# BAG5 – BAG family molecular chaperone regulator 5, Bos taurus

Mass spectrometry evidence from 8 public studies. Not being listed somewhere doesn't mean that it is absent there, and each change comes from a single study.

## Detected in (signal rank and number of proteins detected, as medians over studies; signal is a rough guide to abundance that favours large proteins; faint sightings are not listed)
* sperm — rank 910 of 1700 (3 studies, 620 to 1100)
* arcuate nucleus — rank 1800 of 4300 (1 study)
* submandibular gland — rank 1800 of 3100 (1 study)
* granulosa cells — rank 2300 of 4100 (1 study)
* testis — rank 3100 of 4400 (1 study)
* kidney — rank 3400 of 5200 (1 study)